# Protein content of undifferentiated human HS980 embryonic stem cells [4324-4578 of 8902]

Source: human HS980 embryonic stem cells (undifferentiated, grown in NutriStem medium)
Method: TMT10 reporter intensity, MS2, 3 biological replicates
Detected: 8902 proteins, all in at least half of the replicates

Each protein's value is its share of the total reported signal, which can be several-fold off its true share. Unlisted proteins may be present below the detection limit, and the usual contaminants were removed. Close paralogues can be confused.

Protein OS-9 (OS9): 46 ppm; NADH dehydrogenase [ubiquinone] iron-sulfur protein 4, mitochondrial (NDUFS4): 46 ppm; DnaJ homolog subfamily C member 1 (DNAJC1): 46 ppm; Dehydrogenase/reductase SDR family member 7B (DHRS7B): 46 ppm; Transmembrane protein 11, mitochondrial (TMEM11): 46 ppm; Nuclear receptor-binding protein (NRBP1): 46 ppm; Polyribonucleotide 5'-hydroxyl-kinase Clp1 (CLP1): 46 ppm; Argininosuccinate lyase (ASL): 46 ppm; Nicotinamide N-methyltransferase (NNMT): 46 ppm; Iron-sulfur cluster assembly 2 homolog, mitochondrial (ISCA2): 46 ppm; Intracellular hyaluronan-binding protein 4 (HABP4): 46 ppm; Polypeptide N-acetylgalactosaminyltransferase 6 (GALNT6): 46 ppm; Transmembrane protein with metallophosphoesterase domain (TMPPE): 46 ppm; Integrator complex subunit 11 (INTS11): 46 ppm; Arf-GAP with Rho-GAP domain, ANK repeat and PH domain-containing protein 3 (ARAP3): 46 ppm.
Proteasome inhibitor PI31 subunit (PSMF1): 45 ppm; NEDD4-like E3 ubiquitin-protein ligase WWP2 (WWP2): 45 ppm; Syntaxin-6 (STX6): 45 ppm; POU domain, class 2, transcription factor 1 (POU2F1): 45 ppm; Kelch-like protein 9 (KLHL9): 45 ppm; Macoilin (MACO1): 45 ppm; Protein PAXX (PAXX): 45 ppm; Chromodomain-helicase-DNA-binding protein 1-like (CHD1L): 45 ppm; Protein TANC1 (TANC1): 45 ppm; Neogenin (NEO1): 45 ppm; CCR4-NOT transcription complex subunit 8 (CNOT8): 45 ppm; Paladin (PALD1): 45 ppm; dCTP pyrophosphatase 1 (DCTPP1): 45 ppm; Alsin (ALS2): 45 ppm; Serine/threonine-protein phosphatase 4 catalytic subunit (PPP4C): 45 ppm.
Importin subunit alpha-4 (KPNA3): 45 ppm; DNA polymerase iota (POLI): 45 ppm; BAG family molecular chaperone regulator 5 (BAG5): 45 ppm; Heat shock protein beta-8 (HSPB8): 45 ppm; GPI-anchor transamidase component PIGS (PIGS): 45 ppm; Protein INSYN2B (INSYN2B): 45 ppm; Oxysterol-binding protein-related protein 2 (OSBPL2): 45 ppm; Secretory carrier-associated membrane protein 3 (SCAMP3): 45 ppm; Density-regulated protein (DENR): 45 ppm; CGG triplet repeat-binding protein 1 (CGGBP1): 45 ppm; Metal cation symporter ZIP14 (SLC39A14): 45 ppm; Target of EGR1 protein 1 (TOE1): 45 ppm; Zinc finger FYVE domain-containing protein 21 (ZFYVE21): 45 ppm; Delta-aminolevulinic acid dehydratase (ALAD): 45 ppm; Mitogen-activated protein kinase 7 (MAPK7): 45 ppm.
tRNA:m(4)X modification enzyme TRM13 homolog (TRMT13): 45 ppm; Ribosome-recycling factor, mitochondrial (MRRF): 45 ppm; Zinc finger protein 644 (ZNF644): 45 ppm; Serine beta-lactamase-like protein LACTB, mitochondrial (LACTB): 45 ppm; UDP-glucose 4-epimerase (GALE): 45 ppm; Methylenetetrahydrofolate reductase (NADPH) (MTHFR): 45 ppm; rRNA-processing protein UTP23 homolog (UTP23): 45 ppm; Homer protein homolog 1 (HOMER1): 45 ppm; Cytochrome c oxidase subunit 7A2-like, mitochondrial (COX7A2L): 45 ppm; Ubiquitin-like modifier-activating enzyme ATG7 (ATG7): 45 ppm; Plasma protease C1 inhibitor (SERPING1): 45 ppm; COMM domain-containing protein 9 (COMMD9): 45 ppm; General transcription factor IIH subunit 4 (GTF2H4): 45 ppm; Catechol O-methyltransferase (COMT): 45 ppm; Zinc finger protein 423 (ZNF423): 45 ppm.
UPF0488 protein C8orf33 (C8orf33): 45 ppm; Inositol polyphosphate-5-phosphatase A (INPP5A): 45 ppm; BRISC and BRCA1-A complex member 1 (BABAM1): 45 ppm; CaM kinase-like vesicle-associated protein (CAMKV): 45 ppm; Protein YIF1B (YIF1B): 45 ppm; Ribosomal oxygenase 2 (RIOX2): 45 ppm; Torsin-1A (TOR1A): 45 ppm; Mitochondrial fission factor (MFF): 44 ppm; RING1 and YY1-binding protein (RYBP): 44 ppm; Coiled-coil domain-containing protein R3HCC1L (R3HCC1L): 44 ppm; 3-ketodihydrosphingosine reductase (KDSR): 44 ppm; Ribulose-phosphate 3-epimerase (RPE): 44 ppm; Myc-associated zinc finger protein (MAZ): 44 ppm; Ergosterol biosynthetic protein 28 homolog (ERG28): 44 ppm; Insulin-like growth factor-binding protein 5 (IGFBP5): 44 ppm.
UPF0729 protein C18orf32 (C18orf32): 44 ppm; Tyrosine-protein kinase transmembrane receptor ROR2 (ROR2): 44 ppm; Ribonuclease P protein subunit p14 (RPP14): 44 ppm; Origin recognition complex subunit 1 (ORC1): 44 ppm; ATP synthase F(0) complex subunit k, mitochondrial (ATP5MK): 44 ppm; Ribonuclease H2 subunit B (RNASEH2B): 44 ppm; Inositol monophosphatase 2 (IMPA2): 44 ppm; Phosphatidylinositol 4-phosphate 5-kinase type-1 alpha (PIP5K1A): 44 ppm; Lysine-specific demethylase 6A (KDM6A): 44 ppm; General transcription and DNA repair factor IIH helicase/translocase subunit XPB (ERCC3): 44 ppm; 1-acyl-sn-glycerol-3-phosphate acyltransferase epsilon (AGPAT5): 44 ppm; Zinc-alpha-2-glycoprotein (AZGP1): 44 ppm; Serine/threonine-protein kinase MRCK alpha (CDC42BPA): 44 ppm; Kinetochore-associated protein NSL1 homolog (NSL1): 44 ppm; Hamartin (TSC1): 44 ppm.
VWFA and cache domain-containing protein 1 (CACHD1): 44 ppm; Maternal embryonic leucine zipper kinase (MELK): 44 ppm; Interferon-related developmental regulator 1 (IFRD1): 44 ppm; H/ACA ribonucleoprotein complex subunit 2 (NHP2): 44 ppm; Ankyrin repeat domain-containing protein 50 (ANKRD50): 44 ppm; TBC1 domain family member 10B (TBC1D10B): 44 ppm; Inosine-5'-monophosphate dehydrogenase 1 (IMPDH1): 44 ppm; Protein wntless homolog (WLS): 44 ppm; Cyclin-dependent kinase 6 (CDK6): 44 ppm; N-acetylglucosamine-6-sulfatase (GNS): 44 ppm; Mitochondrial ribosome-associated GTPase 1 (MTG1): 44 ppm; Protein N-terminal asparagine amidohydrolase (NTAN1): 44 ppm; OCIA domain-containing protein 1 (OCIAD1): 44 ppm; Anaphase-promoting complex subunit 2 (ANAPC2): 44 ppm; Glycogen phosphorylase, muscle form (PYGM): 44 ppm.
Signal transducing adapter molecule 2 (STAM2): 44 ppm; POZ-, AT hook-, and zinc finger-containing protein 1 (PATZ1): 44 ppm; NADH dehydrogenase [ubiquinone] 1 alpha subcomplex subunit 13 (NDUFA13): 44 ppm; Axin interactor, dorsalization-associated protein (AIDA): 44 ppm; NADH dehydrogenase [ubiquinone] 1 alpha subcomplex subunit 12 (NDUFA12): 44 ppm; Tetratricopeptide repeat protein 7A (TTC7A): 44 ppm; Vacuolar protein sorting-associated protein 53 homolog (VPS53): 44 ppm; Exostosin-like 3 (EXTL3): 43 ppm; CD63 antigen (CD63): 43 ppm; Pterin-4-alpha-carbinolamine dehydratase (PCBD1): 43 ppm; Secretory carrier-associated membrane protein 2 (SCAMP2): 43 ppm; Very long chain fatty acid elongase 5 (ELOVL5): 43 ppm; FYVE, RhoGEF and PH domain-containing protein 6 (FGD6): 43 ppm; Calcium-binding and coiled-coil domain-containing protein 1 (CALCOCO1): 43 ppm; Integrin beta-4 (ITGB4): 43 ppm.
Low density lipoprotein receptor adapter protein 1 (LDLRAP1): 43 ppm; E3 ubiquitin-protein ligase UBR3 (UBR3): 43 ppm; Protein furry homolog (FRY): 43 ppm; GPALPP motifs-containing protein 1 (GPALPP1): 43 ppm; WD repeat, SAM and U-box domain-containing protein 1 (WDSUB1): 43 ppm; Inactive C-alpha-formylglycine-generating enzyme 2 (SUMF2): 43 ppm; B-cell receptor-associated protein 29 (BCAP29): 43 ppm; Myotubularin (MTM1): 43 ppm; Forkhead box protein K1 (FOXK1): 43 ppm; COP9 signalosome complex subunit 7a (COPS7A): 43 ppm; Protein FAM193B (FAM193B): 43 ppm; Transmembrane protein 245 (TMEM245): 43 ppm; Semaphorin-4D (SEMA4D): 43 ppm; Tumor necrosis factor alpha-induced protein 2 (TNFAIP2): 43 ppm; Aspartyl aminopeptidase (DNPEP): 43 ppm.
Long-chain fatty acid transport protein 4 (SLC27A4): 43 ppm; Atlastin-1 (ATL1): 43 ppm; AN1-type zinc finger protein 5 (ZFAND5): 43 ppm; Heat shock 70 kDa protein 6 (HSPA6/HSPA7): 43 ppm; Tetratricopeptide repeat protein 5 (TTC5): 43 ppm; Histone-lysine N-methyltransferase SETD1A (SETD1A): 43 ppm; RNA-binding motif protein, X-linked 2 (RBMX2): 43 ppm; Acyl-coenzyme A thioesterase 8 (ACOT8): 43 ppm; Large ribosomal subunit protein mL43 (MRPL43): 43 ppm; Arf-GAP with GTPase, ANK repeat and PH domain-containing protein 3 (AGAP3): 43 ppm; Dynein axonemal heavy chain 3 (DNAH3): 43 ppm; Probable arginine--tRNA ligase, mitochondrial (RARS2): 43 ppm; Ubiquilin-2 (UBQLN2): 43 ppm; Bisphosphoglycerate mutase (BPGM): 43 ppm; Galectin-3 (LGALS3): 43 ppm.
Slit homolog 3 protein (SLIT3): 43 ppm; Protein FAM83D (FAM83D): 43 ppm; Peroxisomal sarcosine oxidase (PIPOX): 43 ppm; Histidine protein methyltransferase 1 homolog (METTL18): 43 ppm; Protein Shroom3 (SHROOM3): 43 ppm; Procathepsin L (CTSL): 43 ppm; Endosialin (CD248): 43 ppm; Survival motor neuron protein (SMN1): 42 ppm; WD repeat-containing protein 41 (WDR41): 42 ppm; Cell death regulator Aven (AVEN): 42 ppm; Cysteine-rich protein 2 (CRIP2): 42 ppm; 28S rRNA (uridine-N(3))-methyltransferase (SPOUT1): 42 ppm; Methylsterol monooxygenase 1 (MSMO1): 42 ppm; Probable aminopeptidase NPEPL1 (NPEPL1): 42 ppm; Malonyl-CoA-acyl carrier protein transacylase, mitochondrial (MCAT): 42 ppm.
Ribosomal protein S6 kinase beta-2 (RPS6KB2): 42 ppm; Pleckstrin homology-like domain family A member 3 (PHLDA3): 42 ppm; Syntaxin-8 (STX8): 42 ppm; Protein phosphatase 1H (PPM1H): 42 ppm; Kelch-like protein 11 (KLHL11): 42 ppm; TBC1 domain family member 2A (TBC1D2): 42 ppm; Zinc finger HIT domain-containing protein 3 (ZNHIT3): 42 ppm; Transport and Golgi organization protein 6 homolog (TANGO6): 42 ppm; Collagen alpha-2(V) chain (COL5A2): 42 ppm; Vacuolar ATPase assembly protein VMA12 (VMA12): 42 ppm; Golgi-associated plant pathogenesis-related protein 1 (GLIPR2): 42 ppm; Zinc finger protein 90 (ZNF90): 42 ppm; Palmitoyltransferase ZDHHC20 (ZDHHC20): 42 ppm; Spermatogenesis-defective protein 39 homolog (VIPAS39): 42 ppm; Vitamin K-dependent gamma-carboxylase (GGCX): 42 ppm.
Rho guanine nucleotide exchange factor TIAM1 (TIAM1): 42 ppm; Cytoskeleton-associated protein 2 (CKAP2): 42 ppm; Reduced folate transporter (SLC19A1): 42 ppm; Guanine nucleotide-exchange factor SEC12 (PREB): 42 ppm; Spatacsin (SPG11): 42 ppm; Transmembrane protein 41B (TMEM41B): 42 ppm; Cysteine-rich motor neuron 1 protein (CRIM1): 42 ppm; E3 ubiquitin-protein ligase RNF130 (RNF130): 42 ppm; Mediator of RNA polymerase II transcription subunit 29 (MED29): 42 ppm; Large ribosomal subunit protein P1 (RPLP1): 42 ppm; Glutathione S-transferase theta-2B (GSTT2B/GSTT2): 42 ppm; Ethanolamine kinase 1 (ETNK1): 42 ppm; Glutathione S-transferase 3, mitochondrial (MGST3): 42 ppm; Prenylated Rab acceptor protein 1 (RABAC1): 42 ppm; Uncharacterized protein C4orf50 (C4orf50): 42 ppm.
E3 ubiquitin-protein ligase TRIM22 (TRIM22): 42 ppm; NHS-like protein 3 (NHSL3): 42 ppm; Carboxyl-terminal PDZ ligand of neuronal nitric oxide synthase protein (NOS1AP): 42 ppm; Na(+)/H(+) exchange regulatory cofactor NHE-RF2 (NHERF2): 42 ppm; Cell cycle checkpoint protein RAD1 (RAD1): 42 ppm; Enoyl-[acyl-carrier-protein] reductase, mitochondrial (MECR): 42 ppm; Prominin-1 (PROM1): 42 ppm; tRNA (guanine-N(7)-)-methyltransferase (METTL1): 42 ppm; Protein transport protein Sec61 subunit gamma (SEC61G): 42 ppm; Sodium-coupled neutral amino acid symporter 2 (SLC38A2): 42 ppm; Sal-like protein 1 (SALL1): 42 ppm; Protein phosphatase 1F (PPM1F): 42 ppm; Ran-binding protein 6 (RANBP6): 41 ppm; Beta-1-syntrophin (SNTB1): 41 ppm; SWI/SNF-related matrix-associated actin-dependent regulator of chromatin subfamily A member 2 (SMARCA2): 41 ppm.
Ubiquitin-conjugating enzyme E2 A (UBE2A): 41 ppm; SH3 domain-binding glutamic acid-rich-like protein 3 (SH3BGRL3): 41 ppm; NADH dehydrogenase [ubiquinone] 1 beta subcomplex subunit 11, mitochondrial (NDUFB11): 41 ppm; Secreted frizzled-related protein 2 (SFRP2): 41 ppm; Dihydroorotate dehydrogenase (quinone), mitochondrial (DHODH): 41 ppm; Electron transfer flavoprotein-ubiquinone oxidoreductase, mitochondrial (ETFDH): 41 ppm; PR domain zinc finger protein 14 (PRDM14): 41 ppm; Methylated-DNA--protein-cysteine methyltransferase (MGMT): 41 ppm; Sulfhydryl oxidase 2 (QSOX2): 41 ppm; Protein RUFY3 (RUFY3): 41 ppm; Nonsense-mediated mRNA decay factor SMG9 (SMG9): 41 ppm; Small ribosomal subunit protein uS7m (MRPS7): 41 ppm; ER membrane protein complex subunit 3 (EMC3): 41 ppm; MORC family CW-type zinc finger protein 3 (MORC3): 41 ppm; Rho-related GTP-binding protein RhoC (RHOC): 41 ppm.
Histone deacetylase 3 (HDAC3): 41 ppm; Centrin-3 (CETN3): 41 ppm; RPA-interacting protein (RPAIN): 41 ppm; G protein pathway suppressor 2 (GPS2): 41 ppm; Dynactin subunit 6 (DCTN6): 41 ppm; COMM domain-containing protein 10 (COMMD10): 41 ppm; Nuclear receptor coactivator 4 (NCOA4): 41 ppm; Mitochondrial potassium channel (CCDC51): 41 ppm; Selenoprotein H (SELENOH): 41 ppm; MAGUK p55 subfamily member 7 (MPP7): 41 ppm; ADP-ribosylation factor-binding protein GGA3 (GGA3): 41 ppm; AFG1-like ATPase (AFG1L): 41 ppm; Zinc transporter SLC39A7 (SLC39A7): 41 ppm; Glutathione S-transferase kappa 1 (GSTK1): 41 ppm; Ubiquitin-conjugating enzyme E2 R2 (UBE2R2): 41 ppm.
Golgi to ER traffic protein 4 homolog (GET4): 41 ppm; Tyrosine-protein kinase JAK1 (JAK1): 41 ppm; Tyrosyl-DNA phosphodiesterase 2 (TDP2): 41 ppm; Mitochondrial intermembrane space import and assembly protein 40 (CHCHD4): 41 ppm; ATPase WRNIP1 (WRNIP1): 41 ppm; Separin (ESPL1): 41 ppm; Nuclear factor NF-kappa-B p105 subunit (NFKB1): 41 ppm; Inositol-tetrakisphosphate 1-kinase (ITPK1): 41 ppm; NADH dehydrogenase [ubiquinone] 1 alpha subcomplex assembly factor 3 (NDUFAF3): 41 ppm; Disco-interacting protein 2 homolog A (DIP2A): 41 ppm; Membrane-associated guanylate kinase, WW and PDZ domain-containing protein 3 (MAGI3): 41 ppm; Zinc finger protein 649 (ZNF649): 41 ppm; Guanine nucleotide-binding protein G(q) subunit alpha (GNAQ): 41 ppm; Arylsulfatase L (ARSL): 41 ppm; Hsp90 co-chaperone Cdc37-like 1 (CDC37L1): 41 ppm.